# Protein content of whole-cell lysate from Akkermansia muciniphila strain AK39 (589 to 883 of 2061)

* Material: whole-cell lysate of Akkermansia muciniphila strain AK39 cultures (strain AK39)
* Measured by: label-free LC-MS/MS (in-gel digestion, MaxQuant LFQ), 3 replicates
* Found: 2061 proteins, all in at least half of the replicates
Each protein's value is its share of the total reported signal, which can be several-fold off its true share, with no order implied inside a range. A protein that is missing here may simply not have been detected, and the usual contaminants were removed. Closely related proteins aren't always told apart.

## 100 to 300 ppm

| gene or accession | description |
| --- | --- |
| nrdR | Transcriptional repressor NrdR |
| nuoB | NADH-quinone oxidoreductase subunit B |
| pyrB | Aspartate carbamoyltransferase catalytic subunit |
| ruvC | Crossover junction endodeoxyribonuclease RuvC |
| WP_002321849.1 | 23S rRNA (adenine(2058)-N(6))-methyltransferase Erm(B) |
| WP_012419221.1 | DUF883 C-terminal domain-containing protein |
| WP_012419229.1 | CTP synthase |
| WP_012419300.1 | pseudouridine synthase |
| WP_012419394.1 | deoxycytidylate deaminase |
| WP_012419734.1 | OmpA family protein |
| WP_012419843.1 | exosortase system-associated protein, TIGR04073 family |
| WP_012419993.1 | DJ-1/PfpI family protein |
| WP_012420096.1 | methylenetetrahydrofolate reductase |
| WP_012420166.1 | UDP-glucose 4-epimerase GalE |
| WP_012420424.1 | hypothetical protein |
| WP_012420472.1 | UDP-glucose/GDP-mannose dehydrogenase family protein |
| WP_012420536.1 | outer membrane lipoprotein-sorting protein |
| WP_012420611.1 | SsrA-binding protein SmpB |
| WP_012420620.1 | GspE/PulE family protein |
| WP_012420632.1 | polyprenyl synthetase family protein |
| WP_012420635.1 | putative Fe-S cluster assembly protein SufT |
| WP_012420644.1 | NADH-quinone oxidoreductase subunit I |
| WP_012420813.1 | MoxR family ATPase |
| WP_012420991.1 | homoserine dehydrogenase |
| WP_012421141.1 | carbon-nitrogen hydrolase |
| WP_012421188.1 | M3 family metallopeptidase |
| WP_022196827.1 | Gfo/Idh/MocA family oxidoreductase |
| WP_022197529.1 | EpsI family protein |
| WP_022197654.1 | beta-N-acetylhexosaminidase |
| WP_022197816.1 | diaminopimelate decarboxylase |
| WP_022198195.1 | hypothetical protein |
| WP_022198272.1 | PepSY-like domain-containing protein |
| WP_022198325.1 | hypothetical protein |
| WP_022198472.1 | DEAD/DEAH box helicase |
| WP_022198784.1 | carboxy terminal-processing peptidase |
| WP_022395947.1 | rhodanese-like domain-containing protein |
| WP_022395955.1 | acyl-CoA carboxylase subunit beta |
| WP_022395968.1 | hypothetical protein |
| WP_022395989.1 | ATP-binding protein |
| WP_022395993.1 | hypothetical protein |
| WP_022395996.1 | AMP-binding protein |
| WP_022396019.1 | pyridoxamine 5-phosphate oxidase |
| WP_022396118.1 | TrkA family potassium uptake protein |
| WP_022396127.1 | DNA polymerase III subunit beta |
| WP_022396135.1 | hypothetical protein |
| WP_022396154.1 | HAD hydrolase-like protein |
| WP_022396156.1 | molecular chaperone DnaJ |
| WP_022396242.1 | molecular chaperone DnaK |
| WP_022396274.1 | dihydropteroate synthase |
| WP_022396316.1 | LPS export ABC transporter periplasmic protein LptC |
| WP_022396367.1 | hypothetical protein |
| WP_022396370.1 | translational GTPase TypA |
| WP_022396392.1 | 3-deoxy-7-phosphoheptulonate synthase |
| WP_022396394.1 | preprotein translocase subunit SecG |
| WP_022396415.1 | DUF151 domain-containing protein |
| WP_022396455.1 | glycosyltransferase family 2 protein |
| WP_022396473.1 | phosphopantothenoylcysteine decarboxylase |
| WP_022396482.1 | phosphopantothenoylcysteine decarboxylase |
| WP_022396534.1 | HAD family hydrolase |
| WP_022396544.1 | ABC transporter ATP-binding protein |
| WP_022396554.1 | alpha-L-fucosidase |
| WP_022396577.1 | DNA polymerase III subunit alpha |
| WP_022396588.1 | carbamoyl-phosphate synthase large subunit |
| WP_022396655.1 | class I SAM-dependent methyltransferase |
| WP_022396808.1 | PepSY-like domain-containing protein |
| WP_022396814.1 | transketolase |
| WP_022396890.1 | D-aminoacyl-tRNA deacylase |
| WP_022396915.1 | exodeoxyribonuclease III |
| WP_022396925.1 | hypothetical protein |
| WP_022396960.1 | GYF domain-containing protein |
| WP_022396964.1 | 2-amino-4-hydroxy-6-hydroxymethyldihydropteridine diphosphokinase |
| WP_022397016.1 | tryptophan--tRNA ligase |
| WP_022397088.1 | Gldg family protein |
| WP_022397271.1 | TIGR00730 family Rossman fold protein |
| WP_022397290.1 | valine--pyruvate transaminase |
| WP_022397376.1 | fumarate hydratase |
| WP_022397491.1 | M28 family peptidase |
| WP_022397531.1 | type IV pilus twitching motility protein PilT |
| WP_022397544.1 | ATP synthase F0 subunit B |
| WP_022397567.1 | glutamate 5-kinase |
| WP_022397584.1 | M42 family metallopeptidase |
| WP_022397722.1 | 3-isopropylmalate dehydratase small subunit |
| WP_022397724.1 | trypsin-like peptidase domain-containing protein |
| WP_022397746.1 | hypothetical protein |
| WP_022397774.1 | tetratricopeptide repeat protein |
| WP_022397793.1 | hypothetical protein |
| WP_022397927.1 | LysM peptidoglycan-binding domain-containing protein |
| WP_022397997.1 | YcxB family protein |
| WP_022398057.1 | DEAD/DEAH box helicase |
| WP_022398069.1 | phosphoenolpyruvate--protein phosphotransferase |
| WP_022398102.1 | 3-dehydroquinate synthase |
| WP_022398202.1 | heme-binding domain-containing protein |
| WP_022398232.1 | thioredoxin domain-containing protein |
| WP_022398237.1 | homoserine dehydrogenase |
| WP_022398257.1 | AGE family epimerase/isomerase |
| WP_022398317.1 | response regulator transcription factor |
| WP_022398325.1 | preQ(1) synthase |
| WP_022398327.1 | dTMP kinase |
| WP_022398354.1 | phosphoribosylamine--glycine ligase |
| WP_031931519.1 | L-fucose mutarotase |
| WP_046434442.1 | polyphosphate kinase 1 |
| WP_046435539.1 | hypothetical protein |
| WP_046435771.1 | citrate synthase |
| WP_046437120.1 | prepilin-type N-terminal cleavage/methylation domain-containing protein |
| WP_046437926.1 | glutamate decarboxylase |
| WP_065529542.1 | signal peptidase II |
| WP_094137231.1 | E3 binding domain-containing protein |
| WP_094139364.1 | DNA polymerase III subunit gamma/tau |
| WP_094139849.1 | hypothetical protein |
| WP_102713795.1 | cell division protein FtsA |
| WP_102720983.1 | hypothetical protein |
| WP_102720997.1 | CDP-diacylglycerol--serine O-phosphatidyltransferase |
| WP_102721017.1 | insulinase family protein |
| WP_102721035.1 | signal peptidase II |
| WP_102721055.1 | thioredoxin family protein |
| WP_102721067.1 | hypothetical protein |
| WP_102721073.1 | arylsulfatase |
| WP_102721092.1 | MG2 domain-containing protein |
| WP_102721102.1 | septal ring lytic transglycosylase RlpA family protein |
| WP_102721106.1 | type I methionyl aminopeptidase |
| WP_102721115.1 | DJ-1/PfpI family protein |
| WP_102721116.1 | E3 binding domain-containing protein |
| WP_102721137.1 | LysM peptidoglycan-binding domain-containing protein |
| WP_102721139.1 | fumarate reductase/succinate dehydrogenase flavoprotein subunit |
| WP_102721172.1 | cysteine--tRNA ligase |
| WP_102721201.1 | methionine adenosyltransferase |
| WP_102721226.1 | aminopeptidase P N-terminal domain-containing protein |
| WP_102721243.1 | hypothetical protein |
| WP_102721268.1 | 2-enoyl thioester reductase domain-containing protein |
| WP_102721288.1 | cytochrome c family protein |
| WP_102721317.1 | ATP-binding cassette domain-containing protein |
| WP_102721321.1 | M42 family metallopeptidase |
| WP_102721371.1 | UvrB/UvrC motif-containing protein |
| WP_102721423.1 | DUF4340 domain-containing protein |
| WP_102721457.1 | hypothetical protein |
| WP_102721495.1 | GNAT family N-acetyltransferase |
| WP_102721498.1 | Gfo/Idh/MocA family oxidoreductase |
| WP_102721515.1 | NAD(P)H-dependent oxidoreductase |
| WP_102721539.1 | LPS export ABC transporter ATP-binding protein |
| WP_102721560.1 | DUF1015 family protein |
| WP_102721570.1 | hypothetical protein |
| WP_102721571.1 | thiazole synthase |
| WP_102721573.1 | diaminopimelate decarboxylase |
| WP_102721582.1 |  |
| WP_102721678.1 | aminotransferase class I/II-fold pyridoxal phosphate-dependent enzyme |
| WP_102721682.1 | NAD(P)-dependent glycerol-3-phosphate dehydrogenase |
| WP_102721708.1 | ADP-glyceromanno-heptose 6-epimerase |
| WP_102721717.1 | aminotransferase class I/II-fold pyridoxal phosphate-dependent enzyme |
| WP_102721722.1 | ABC transporter ATP-binding protein |
| WP_102721736.1 | 1-deoxy-D-xylulose-5-phosphate reductoisomerase |
| WP_102721743.1 | SDR family oxidoreductase |
| WP_102721766.1 | TetR/AcrR family transcriptional regulator |
| WP_102721791.1 | hypothetical protein |
| WP_102721793.1 | hypothetical protein |
| WP_102721805.1 | beta-galactosidase |
| WP_102721830.1 | DUF4982 domain-containing protein |
| WP_102721864.1 | acyl-CoA thioesterase |
| WP_102721902.1 | GDP-L-fucose synthase |
| WP_102721907.1 | quinone-dependent dihydroorotate dehydrogenase |
| WP_102721909.1 | TetR family transcriptional regulator |
| WP_102721920.1 | hypothetical protein |
| WP_102721935.1 | UDP-3-O-(3-hydroxymyristoyl)glucosamine N-acyltransferase |
| WP_102721963.1 | glutamate decarboxylase |
| WP_102722005.1 | PDZ domain-containing protein |
| WP_102722018.1 | 2-dehydropantoate 2-reductase |
| WP_102722039.1 | 7-cyano-7-deazaguanine synthase QueC |
| WP_102722042.1 | glutamate--tRNA ligase |
| WP_102722052.1 | hypothetical protein |
| WP_102722053.1 | UDP-N-acetylglucosamine 1-carboxyvinyltransferase |
| WP_102722065.1 | hypothetical protein |
| WP_102722078.1 | DNA polymerase I |
| WP_102722080.1 | HlyD family efflux transporter periplasmic adaptor subunit |
| WP_102722102.1 | UDP-N-acetylmuramate--L-alanine ligase |
| WP_102722151.1 | carbamoyl-phosphate synthase large subunit |
| WP_102722167.1 | lysophospholipid acyltransferase family protein |
| WP_102722200.1 | thioredoxin family protein |
| WP_102722259.1 | citramalate synthase |
| WP_102722288.1 | methionine synthase |
| WP_102722305.1 | hypothetical protein |
| WP_102722340.1 | dihydrofolate reductase |
| WP_102722441.1 | hypothetical protein |
| WP_102722481.1 | DUF6288 domain-containing protein |
| WP_102722485.1 | hypothetical protein |
| WP_102722505.1 | iron-containing alcohol dehydrogenase |
| WP_102722540.1 | superoxide dismutase |
| WP_102722555.1 | phage capsid protein |
| WP_102722557.1 | type I 3-dehydroquinate dehydratase |
| WP_102722566.1 | hypothetical protein |
| WP_102722569.1 | serine hydrolase |
| WP_102722573.1 | imidazoleglycerol-phosphate dehydratase HisB |
| WP_102722576.1 | EpsI family protein |
| WP_102722644.1 | RsmD family RNA methyltransferase |
| WP_102722645.1 | hypothetical protein |
| WP_102722652.1 | hypothetical protein |
| WP_102722661.1 | aminomethyl-transferring glycine dehydrogenase |
| WP_102722686.1 | terpene cyclase/mutase family protein |
| WP_102722700.1 | ATP synthase F1 subunit gamma |
| WP_102722701.1 | DUF5069 domain-containing protein |
| WP_102722795.1 | MotA/TolQ/ExbB proton channel family protein |
| WP_102722798.1 | glutamine synthetase III |
| WP_102722833.1 | NADH-quinone oxidoreductase subunit I |
| WP_102722873.1 | Asp-tRNA(Asn)/Glu-tRNA(Gln) amidotransferase subunit GatB |
| WP_102722929.1 | type I-C CRISPR-associated protein Cas5c |
| WP_102722931.1 | type I-C CRISPR-associated protein Cas7/Csd2 |
| WP_102722942.1 | tetratricopeptide repeat protein |
| WP_102726523.1 | terpene cyclase/mutase family protein |
| WP_102727664.1 | DNA-directed RNA polymerase subunit beta |
| WP_102727931.1 | hypothetical protein |
| WP_102731255.1 | hypothetical protein |
| WP_102732005.1 | LPS export ABC transporter ATP-binding protein |
| WP_102733058.1 | 2-enoyl thioester reductase domain-containing protein |
| WP_102733082.1 | hypothetical protein |
| WP_102733121.1 | hypothetical protein |
| WP_102733129.1 | galactose mutarotase |
| WP_102733475.1 | ABC transporter ATP-binding protein |
| WP_102733631.1 | ATP synthase F1 subunit epsilon |
| WP_102734355.1 | discoidin domain-containing protein |
| WP_102734429.1 | transcription termination factor Rho |
| WP_102734511.1 | polysaccharide deacetylase family protein |
| WP_102734570.1 | UTP--glucose-1-phosphate uridylyltransferase |
| WP_102734614.1 | iron-containing alcohol dehydrogenase |
| WP_102734639.1 | pyrroline-5-carboxylate reductase |
| WP_102734703.1 | adenylosuccinate synthase |
| WP_102734772.1 | arylsulfatase |
| WP_102734815.1 | Asp-tRNA(Asn)/Glu-tRNA(Gln) amidotransferase subunit GatB |
| WP_102734889.1 | (d)CMP kinase |
| WP_102734958.1 |  |
| WP_102735006.1 | biosynthetic arginine decarboxylase |
| WP_102744340.1 | translation elongation factor 4 |
| WP_102753008.1 | hypothetical protein |
| WP_128153772.1 | sulfite reductase subunit alpha |
| WP_128157538.1 | glutamine--tRNA ligase/YqeY domain fusion protein |
| WP_128191236.1 | autotransporter-associated beta strand repeat-containing protein |
| WP_146017768.1 | hypothetical protein |
| WP_146017915.1 | hypothetical protein |
| WP_146018104.1 | hypothetical protein |
| WP_146018182.1 | hypothetical protein |
| WP_146018194.1 | VWA domain-containing protein |
| WP_146018200.1 | hypothetical protein |
| WP_146018248.1 | bifunctional oligoribonuclease/PAP phosphatase NrnA |
| WP_146018286.1 | L,D-transpeptidase family protein |
| WP_146018292.1 | hypothetical protein |
| WP_146019163.1 | hypothetical protein |
| WP_161994030.1 | MBL fold metallo-hydrolase |
| WP_161994061.1 | L,D-transpeptidase |
| WP_161994092.1 | prepilin-type N-terminal cleavage/methylation domain-containing protein |
| WP_161994134.1 | M28 family peptidase |
| WP_161994180.1 | TIGR01777 family oxidoreductase |
| WP_162852041.1 | anthranilate synthase component I family protein |
| WP_162852045.1 | aminotransferase class I/II-fold pyridoxal phosphate-dependent enzyme |
| WP_179218865.1 | sigma-70 family RNA polymerase sigma factor |
| WP_180970919.1 | beta-N-acetylhexosaminidase |
| WP_180970933.1 | amidohydrolase |
| WP_180970935.1 | autotransporter outer membrane beta-barrel domain-containing protein |
| WP_180970943.1 | 4-alpha-glucanotransferase |
| WP_180970957.1 | polysaccharide deacetylase family protein |
| WP_180970995.1 | argininosuccinate lyase |
| WP_180971002.1 | HU family DNA-binding protein |
| WP_180971010.1 | ribonuclease D |
| WP_180971021.1 | MBL fold metallo-hydrolase |
| WP_180971053.1 | YqgE/AlgH family protein |
| WP_180971081.1 | MFS transporter |
| WP_180971103.1 | outer membrane protein assembly factor BamA |
| WP_180971111.1 | VacB/RNase II family 3-5 exoribonuclease |
| WP_180971112.1 | NAD(+)/NADH kinase |
| WP_180971125.1 | SDR family oxidoreductase |
| WP_180971737.1 | hypothetical protein |
| WP_180971781.1 | discoidin domain-containing protein |
| WP_180971812.1 | beta-N-acetylglucosaminidase domain-containing protein |
| WP_204223476.1 | aminotransferase class I/II-fold pyridoxal phosphate-dependent enzyme |
| WP_205575895.1 | M15 family metallopeptidase |
| WP_205575909.1 | hypothetical protein |
| WP_205575913.1 | hypothetical protein |
| WP_205575930.1 | glycosyltransferase |
| WP_205575936.1 | autotransporter-associated beta strand repeat-containing protein |
| WP_205597313.1 | DNA polymerase III subunit gamma/tau |
| WP_205597350.1 | thiamine phosphate synthase |
| WP_205597355.1 | F0F1 ATP synthase subunit beta |
| WP_205597363.1 | discoidin domain-containing protein |
| WP_205597374.1 | tail fiber protein |
| WP_222705416.1 | NADH-quinone oxidoreductase subunit NuoK |
| WP_232051385.1 | 23S rRNA (guanosine(2251)-2-O)-methyltransferase RlmB |
| WP_232051417.1 | sigma-70 family RNA polymerase sigma factor |
| WP_232051430.1 | sugar phosphate nucleotidyltransferase |
| WP_232051455.1 | thioesterase family protein |
| WP_240042797.1 | arginine--tRNA ligase |
| WP_240454296.1 | Amuc_1434 family mucin 2-degrading aspartic protease |
| WP_240454298.1 | guanylate kinase |
| WP_240454303.1 | carboxy terminal-processing peptidase |
| WP_240454312.1 | DedA family protein |
| WP_240454329.1 | class I tRNA ligase family protein |
| WP_240454363.1 | tRNA pseudouridine(55) synthase TruB |
| WP_240454371.1 | thiamine pyrophosphate-dependent dehydrogenase E1 component subunit alpha |
| WP_240454387.1 | serine hydroxymethyltransferase |
| WP_240454394.1 | discoidin domain-containing protein |